Homo sapiens Paralemmin-1 (PALM) (entries 1 to 279 of 559)

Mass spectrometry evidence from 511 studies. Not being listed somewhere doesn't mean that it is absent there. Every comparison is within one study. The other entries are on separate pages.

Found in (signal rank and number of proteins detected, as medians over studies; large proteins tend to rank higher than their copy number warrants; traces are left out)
  perirhinal cortex  rank 65 of 4900 (1 study)
  CA1 region of hippocampus  rank 89 of 5300 (1 study)
  entorhinal cortex  rank 92 of 4800 (1 study)
  motor cortex  rank 120 of 3000 (1 study)
  dorsolateral prefrontal cortex  rank 150 of 2800 (1 study)
  premotor cortex  rank 200 of 3700 (1 study)
  hippocampus  rank 220 of 4100 (4 studies, 83 to 330)
  temporal cortex  rank 270 of 4800 (2 studies, 260 to 270)
  frontal cortex  rank 240 of 3500 (6 studies, 180 to 1300)
  mammary xenograft tumor (Homo sapiens with Mus musculus)  rank 370 of 8100 (1 study)
  iPSC-derived midbrain dopaminergic neurons  rank 360 of 6800 (2 studies, 160 to 560)
  cerebral cortex  rank 310 of 4600 (6 studies, 140 to 400)
  prefrontal cortex  rank 210 of 1600 (3 studies, 160 to 440)
  middle temporal gyrus  rank 320 of 3200 (1 study)
  hippocampal graft (Homo sapiens with Mus musculus)  rank 520 of 7600 (1 study)
  pluripotent stem cell-derived neurons  rank 410 of 4100 (1 study)
  sensorimotor cortex  rank 370 of 3200 (1 study)
  iPSC-derived neural cells  rank 620 of 8300 (1 study)
  white matter  rank 390 of 2600 (5 studies, 130 to 820)
  subplate  rank 230 of 830 (1 study)
  subcutaneous adipose tissue  rank 480 of 3100 (4 studies, 380 to 620)
  brain  rank 630 of 4700 (5 studies, 180 to 940)
  substantia nigra  rank 540 of 3200 (4 studies, 280 to 1000)
  cerebellar white matter  rank 290 of 890 (1 study)
  midbrain organoids  rank 640 of 4400 (2 studies, 530 to 750)
  bone marrow mesenchymal stromal cells  rank 680 of 4800 (2 studies, 410 to 940)
  striatum  rank 280 of 840 (1 study)
  KCNR cells  rank 920 of 8700 (1 study)
  lymph node perfusate  rank 380 of 1500 (1 study)
  induced neurons  rank 780 of 5900 (5 studies, 300 to 1400)
  spinal cord  rank 290 of 820 (1 study)
  dorsal subventricular zone  rank 280 of 770 (1 study)
  dentate gyrus  rank 730 of 4900 (1 study)
  lens  rank 310 of 880 (2 studies, 180 to 440)
  frontal lobe  rank 590 of 3000 (1 study)
  glioblastoma tumor  rank 610 of 3100 (1 study)
  neural retina  rank 320 of 810 (1 study)
  visceral adipose tissue  rank 540 of 2300 (3 studies, 480 to 1200)
  iPSC-derived neuronal cells  rank 1000 of 7600 (1 study)
  olfactory bulb  rank 630 of 3000 (2 studies, 570 to 700)
  iPSC-derived astrocytes (Homo sapiens with JC polyomavirus)  rank 1000 of 7600 (1 study)
  high-grade glioma  rank 710 of 3500 (2 studies, 700 to 720)
  dermal microvascular endothelial cells  rank 990 of 6500 (1 study)
  synovial fibroblasts  rank 800 of 4100 (2 studies, 680 to 920)
  brainstem  rank 820 of 4000 (1 study)
  brain parenchyma  rank 310 of 570 (1 study)
  Purkinje cells  rank 750 of 3400 (1 study)
  iPSC-derived retinal pigment epithelium  rank 1100 of 7600 (1 study)
  iPSC-derived dopaminergic neurons  rank 1200 of 8800 (1 study)
  bone marrow stromal cells  rank 520 of 1600 (1 study)
  parietal cortex  rank 820 of 3700 (1 study)
  cerebellar cortex  rank 460 of 1100 (2 studies, 340 to 570)
  tumor  rank 1100 of 6200 (1 study)
  temporal lobe  rank 840 of 3800 (1 study)
  embryoid bodies  rank 1200 of 7200 (1 study)
  lateral ganglionic eminence  rank 390 of 770 (1 study)
  Mast97 cells  rank 1300 of 8700 (1 study)
  blood outgrowth endothelial cells  rank 1300 of 8300 (1 study)
  cortical organoids  rank 980 of 4800 (5 studies, 720 to 2000)
  pancreatic neuroendocrine neoplasm  rank 1200 of 7000 (1 study)
  occipital cortex  rank 900 of 3800 (1 study)
  medial ganglionic eminence  rank 400 of 760 (1 study)
  kidney tubulointerstitium  rank 1200 of 6800 (1 study)
  trigeminal ganglion  rank 720 of 2300 (1 study)
  temporal artery  rank 1000 of 4200 (1 study)
  medulloblastoma tumor  rank 1500 of 8300 (1 study)
  MAST109 cells  rank 1500 of 8700 (1 study)
  kidney tubules  rank 1100 of 5000 (1 study)
  neurons  rank 1300 of 5800 (1 study)
  glioblastoma  rank 1100 of 4300 (6 studies, 140 to 3300)
  cortical neurons  rank 780 of 2200 (1 study)
  cardiac fibroblasts  rank 1100 of 3900 (1 study)
  telencephalic organoids  rank 1300 of 5900 (1 study)
  breast  rank 1100 of 4200 (4 studies, 680 to 1600)
  cardiac endothelial cells  rank 1600 of 8400 (1 study)
  cerebellum  rank 1100 of 3700 (5 studies, 200 to 1900)
  neural stem cells  rank 1600 of 8400 (2 studies, 1400 to 1900)
  double-positive cells  rank 1400 of 5800 (1 study)
  liver endothelial cells  rank 1700 of 8400 (1 study)
  retina  rank 1200 of 4100 (2 studies, 1200 to 1300)
  soleus muscle  rank 1500 of 5800 (1 study)
  spleen  rank 1100 of 3200 (1 study)
  cerebral organoids  rank 1500 of 6100 (7 studies, 410 to 3000)
  HMC3 cells  rank 1800 of 8100 (2 studies, 900 to 2600)
  Ishikawa cells  rank 1600 of 6800 (1 study)
  choroid plexus organoids  rank 1600 of 6300 (1 study)
  BT-549 cells  rank 1700 of 7000 (3 studies, 1500 to 2500)
  brown adipocytes  rank 1100 of 3100 (1 study)
  Merkel cell carcinoma xenograft tumor (Homo sapiens with Mus musculus)  rank 2100 of 11000 (1 study)
  iPSC-derived cortical neurons  rank 1500 of 5500 (2 studies, 800 to 2200)
  medulla oblongata  rank 1100 of 2900 (1 study)
  kidney organoids  rank 1300 of 3800 (2 studies, 1100 to 1500)
  heart  rank 1400 of 4400 (3 studies, 720 to 2300)
  iPSC-derived midbrain progenitor cells  rank 1700 of 6700 (1 study)
  ReN-derived astrocytes  rank 1000 of 2300 (1 study)
  endothelial colony forming cells  rank 2000 of 8300 (1 study)
  iPSC-derived astrocytes  rank 1800 of 6900 (3 studies, 1700 to 1900)
  NB1 cells  rank 2000 of 8300 (2 studies, 1600 to 2400)
  epiretinal membrane  rank 760 of 1200 (1 study)
  meningioma  rank 1000 of 2100 (1 study)
  meninges  rank 1200 of 2800 (2 studies, 770 to 1600)
  testis  rank 1700 of 5700 (1 study)
  skin tumor  rank 1900 of 6500 (1 study)
  cerebrospinal fluid  rank 900 of 1500 (2 studies, 850 to 950)
  SH-SY5Y cells  rank 2000 of 7500 (12 studies, middle half 1600 to 3100)
  colon submucosa/wall  rank 1300 of 3000 (1 study)
  retinal pigment epithelium  rank 2000 of 7100 (1 study)
  dermal fibroblasts  rank 1700 of 5300 (4 studies, 1000 to 2700)
  medulloblastoma  rank 2100 of 7700 (2 studies, 1400 to 2800)
  pancreatic tumor  rank 2100 of 7600 (3 studies, 920 to 3600)
  neural progenitor cells  rank 2000 of 6500 (4 studies, 1000 to 5000)
  foreskin fibroblasts  rank 2100 of 7200 (1 study)
  KYSE-270 cells  rank 2300 of 8300 (1 study)
  aortic smooth muscle cells  rank 1800 of 5300 (1 study)
  synovial membrane  rank 2100 of 7000 (1 study)
  kidney cortex  rank 1700 of 4600 (2 studies, 1600 to 1900)
  anterior lens capsule  rank 1900 of 5500 (1 study)
  COR-L24 cells  rank 2300 of 8500 (1 study)
  skull bone marrow  rank 1700 of 4300 (1 study)
  GSC456 glioblastoma stem cells  rank 2200 of 7000 (1 study)
  SK-OV-3 cells  rank 1600 of 3900 (5 studies, 1100 to 3000)
  astrocytes (Homo sapiens with Severe acute respiratory syndrome coronavirus 2)  rank 2000 of 5600 (1 study)
  HUVEC  rank 2500 of 8900 (2 studies, 1200 to 3700)
  skeletal muscle myotubes  rank 1500 of 3400 (2 studies, 1300 to 1800)
  myocardium  rank 2100 of 6000 (1 study)
  LGG275 astrocytoma cells  rank 1900 of 5300 (1 study)
  PeTa cells  rank 1600 of 3700 (1 study)
  myotubes  rank 1400 of 2500 (1 study)
  melanoma tumor  rank 1400 of 2700 (1 study)
  cardiac organoids  rank 2000 of 5200 (2 studies, 1700 to 2300)
  right atrium  rank 2000 of 5200 (2 studies, 1800 to 2200)
  colon  rank 1800 of 4400 (2 studies, 1200 to 2500)
  amygdala  rank 1100 of 1700 (1 study)
  brain organoids (Homo sapiens with Oropouche virus)  rank 2000 of 5200 (1 study)
  iPSC-derived cardiomyocytes  rank 2200 of 6000 (5 studies, 1300 to 3200)
  muscle-tendon tissue  rank 1500 of 3000 (1 study)
  craniopharyngioma  rank 1700 of 3600 (1 study)
  QBI-293 cells  rank 2400 of 7000 (1 study)
  left ventricle  rank 2100 of 5600 (4 studies, 1900 to 2600)
  aortic valve  rank 1700 of 3800 (1 study)
  differentiated neural progenitor cells  rank 2200 of 5900 (1 study)
  prostate cancer cells  rank 2800 of 9600 (1 study)
  fibroblastic foci  rank 1500 of 2700 (1 study)
  OVCAR-8 cells  rank 2300 of 6600 (1 study)
  astrocytes (Homo sapiens with Human immunodeficiency virus 1 with Severe acute respiratory syndrome coronavirus 2)  rank 2200 of 5600 (1 study)
  KBM-7 cells  rank 2500 of 7500 (1 study)
  MRC-5 cells  rank 2200 of 5900 (1 study)
  differentiated neurons  rank 1700 of 3200 (1 study)
  stem cell-derived islets  rank 2000 of 4700 (1 study)
  valve interstitial cells  rank 2500 of 7600 (1 study)
  pancreatic stroma  rank 2100 of 5300 (1 study)
  breast tumor  rank 2300 of 5800 (2 studies, 1900 to 2600)
  IMR-32 cells  rank 1700 of 3200 (1 study)
  Hep3B2.1-7 cells  rank 2400 of 6600 (1 study)
  ARPE-19 cells  rank 2400 of 6600 (2 studies, 2100 to 2800)
  iPSC-derived neurons  rank 2500 of 6900 (5 studies, 450 to 3300)
  WaGa cells (Homo sapiens with Merkel cell polyomavirus)  rank 2000 of 4200 (1 study)
  lung endothelial cells  rank 2800 of 8500 (1 study)
  kidney  rank 2000 of 4200 (4 studies, 1800 to 2900)
  OVCAR-3 cells  rank 2700 of 7300 (3 studies, 1400 to 2900)
  occipital artery  rank 2000 of 4200 (1 study)
  intestine  rank 1600 of 2600 (1 study)
  heart left ventricle  rank 2600 of 6800 (2 studies, 1800 to 3500)
  MCF7 and T47D cells  rank 2700 of 7400 (1 study)
  liver sinusoidal endothelial cells  rank 2600 of 6800 (1 study)
  nasal mucosa  rank 2000 of 4000 (1 study)
  aortic endothelial cells  rank 3000 of 8600 (1 study)
  lentoid bodies  rank 3000 of 8700 (1 study)
  melanoma  rank 2500 of 6100 (2 studies, 2400 to 2700)
  cortical plate  rank 1700 of 2600 (1 study)
  femoral artery  rank 2000 of 3600 (1 study)
  left atrium  rank 2400 of 5300 (1 study)
  thoracic aorta  rank 2800 of 6800 (1 study)
  MRC-5 cells (Homo sapiens with Simian adenovirus Y25 with Severe acute respiratory syndrome coronavirus 2)  rank 2600 of 5900 (1 study)
  adrenal gland  rank 2800 of 6900 (2 studies, 1900 to 3700)
  NCI-H2030 cells  rank 2700 of 6200 (1 study)
  skeletal muscle  rank 1900 of 3000 (3 studies, 280 to 2800)
  MIA PaCa-2 cells  rank 2700 of 6100 (5 studies, 1900 to 4400)
  metastatic pancreatic ductal adenocarcinoma tumor  rank 2900 of 7000 (1 study)
  astrocytes  rank 2400 of 4800 (2 studies, 2300 to 2600)
  mitral valve  rank 1900 of 3000 (1 study)
  olfactory mucosa  rank 2000 of 3300 (1 study)
  dermal lymphatic endothelial cells  rank 2400 of 4600 (1 study)
  placental villi  rank 2000 of 3200 (1 study)
  A-498 cells  rank 3100 of 7400 (1 study)
  cultured adipocytes  rank 2800 of 6000 (1 study)
  Kasumi-1 cells  rank 2500 of 5000 (2 studies, 1600 to 3500)
  VCaP cells  rank 3000 of 7100 (1 study)
  iris  rank 1900 of 2800 (1 study)
  brain endothelial cells  rank 3400 of 8500 (1 study)
  ovarian tumor  rank 3100 of 7300 (3 studies, 3000 to 4200)
  lung  rank 2100 of 3400 (7 studies, 1400 to 3400)
  skull  rank 2400 of 4200 (2 studies, 1700 to 3100)
  skin  rank 2300 of 3700 (5 studies, 340 to 2500)
  umbilical vein endothelial cells  rank 2800 of 5600 (4 studies, 1300 to 3800)
  HEK293 cells  rank 3200 of 7100 (18 studies, middle half 3000 to 4500)
  A549-ACE2 cells (Homo sapiens with Severe acute respiratory syndrome coronavirus 2)  rank 3000 of 6300 (1 study)
  SKOV3-IP1 cells  rank 3100 of 6300 (1 study)
  tonsil  rank 2800 of 5000 (1 study)
  lung tumor  rank 3200 of 6600 (3 studies, 2000 to 3800)
  HEK293T cells  rank 3300 of 7100 (9 studies, middle half 2200 to 4100)
  HAP1 cells  rank 3300 of 7100 (7 studies, 2200 to 4800)
  placental villi (Homo sapiens with Zika virus)  rank 2200 of 3200 (1 study)
  ERα-CALUX cells  rank 2700 of 4700 (1 study)
  A549-ACE2 cells  rank 3200 of 6300 (1 study)
  U2OS cells  rank 3500 of 7600 (7 studies, 2100 to 5400)
  Huh7 cells (Homo sapiens with MERS coronavirus)  rank 3300 of 6900 (1 study)
  interventricular septum  rank 3000 of 5400 (1 study)
  22Rv1 cells  rank 3400 of 7300 (1 study)
  MKL-1 cells (Homo sapiens with Merkel cell polyomavirus)  rank 2500 of 3900 (1 study)
  Huh7 cells (Homo sapiens with SARS coronavirus)  rank 3300 of 6500 (1 study)
  oral squamous cell carcinoma  rank 2700 of 4600 (1 study)
  right atrial appendage  rank 2600 of 3900 (1 study)
  cancer cell lines  rank 3500 of 7300 (1 study)
  ovarian carcinoma  rank 2700 of 4400 (1 study)
  T-ALL cells  rank 3600 of 7500 (1 study)
  A673 cells  rank 3300 of 6300 (1 study)
  T-REx-293 cells  rank 4000 of 8900 (1 study)
  hepatic stellate cells  rank 3400 of 6400 (1 study)
  kidney tubular epithelial cells  rank 4100 of 9200 (1 study)
  A1847 cells  rank 2800 of 4400 (1 study)
  induced hepatocytes  rank 3300 of 5900 (1 study)
  CHME3 cells  rank 2600 of 3800 (1 study)
  neuroblastoma cells  rank 2600 of 3800 (1 study)
  colon cancer cells  rank 3400 of 6100 (1 study)
  MDA-MB-468 cells  rank 3500 of 6700 (1 study)
  liver  rank 3600 of 7000 (3 studies, 1100 to 5500)
  NBL-S cells  rank 2700 of 3900 (1 study)
  coronary artery smooth muscle cells  rank 2800 of 4000 (1 study)
  embryonic stem cells  rank 4300 of 9300 (2 studies, 4200 to 4300)
  NT2-D1 cells  rank 3100 of 5000 (1 study)
  SNU-423 cells  rank 3600 of 6600 (1 study)
  iPSC-derived cardioids  rank 3000 of 4600 (1 study)
  KG-1 cells  rank 3500 of 6000 (1 study)
  pancreas  rank 3300 of 5500 (2 studies, 2700 to 4000)
  SW1990 cells  rank 3800 of 7000 (1 study)
  iPSC-derived cardiac cells  rank 3800 of 6800 (1 study)
  HCT116 cells  rank 3900 of 7300 (10 studies, middle half 3100 to 4500)
  RCC4 cells  rank 3700 of 6300 (1 study)
  SK-N-SH cells (Homo sapiens with Severe acute respiratory syndrome coronavirus 2)  rank 3100 of 4600 (1 study)
  H4 cells  rank 3300 of 5100 (1 study)
  coronary artery endothelial cells  rank 3200 of 4800 (1 study)
  A549-hACE2 cells  rank 3800 of 6700 (1 study)
  SK-N-BE(2) cells  rank 3600 of 6000 (1 study)
  A549-hACE2 cells (Homo sapiens with Severe acute respiratory syndrome coronavirus 2)  rank 3900 of 6700 (1 study)
  colon mucosa  rank 3300 of 4900 (1 study)
  K562 cells  rank 4100 of 7300 (6 studies, 2000 to 5300)
  TEX cells  rank 3900 of 6800 (1 study)
  exocrine pancreas parenchyma  rank 3600 of 5900 (1 study)
  Huh7 cells  rank 4100 of 7400 (5 studies, 2800 to 4800)
  placenta barrier model  rank 4000 of 7000 (1 study)
  BT-20 cells  rank 4300 of 8100 (1 study)
  induced pluripotent stem cells  rank 4200 of 7800 (5 studies, 2000 to 6300)
  MCF7 cells  rank 4300 of 7900 (8 studies, middle half 3900 to 4800)
  A549 cells (Homo sapiens with Influenza A virus)  rank 4500 of 8800 (2 studies, 3900 to 5100)
  OVSAHO cells  rank 3400 of 5000 (1 study)
  HEK293 Flp-In cells  rank 4400 of 8400 (1 study)
  A549 cells  rank 4200 of 7300 (13 studies, middle half 3100 to 4400)
  kidney endothelial cells  rank 4500 of 8500 (1 study)
  HepG2 cells  rank 4400 of 7500 (8 studies, middle half 4000 to 4700)
  HaCaT cells (Homo sapiens with Human alphaherpesvirus 1)  rank 3900 of 5800 (1 study)
  low-grade serous ovarian carcinoma cell lines  rank 3800 of 5500 (1 study)
  mobilized peripheral blood CD34+ cells  rank 4700 of 8300 (1 study)
  colorectal tumor  rank 5200 of 10000 (1 study)
  MCF10A cells  rank 4100 of 6300 (1 study)
  MDA-MB-231 cells  rank 4300 of 6700 (2 studies, 3700 to 4900)
  PC-3 cells  rank 4500 of 7500 (3 studies, 4400 to 5400)
  MEL202 R625G-DEG cells  rank 4700 of 7900 (1 study)
  A549 cells (Homo sapiens with Simian adenovirus Y25 with Severe acute respiratory syndrome coronavirus 2)  rank 4200 of 6400 (1 study)
  Jurkat cells  rank 4200 of 6200 (1 study)
  head and neck squamous cell carcinoma tumor  rank 5200 of 9200 (1 study)
  SW480 cells  rank 4700 of 7500 (2 studies, 3800 to 5700)
  Huh7 cells (Homo sapiens with Severe acute respiratory syndrome coronavirus 2)  rank 4800 of 7600 (1 study)
  THP-1 cells  rank 4600 of 6700 (2 studies, 4300 to 4900)
  BE(2)-C cells  rank 5000 of 7400 (1 study)
  HaCaT cells  rank 5200 of 7700 (2 studies, 4000 to 6300)
  293T cells  rank 5300 of 7600 (1 study)
  NALM-6 cells  rank 5500 of 8100 (1 study)
  iPSC-derived macrophages  rank 6300 of 9100 (1 study)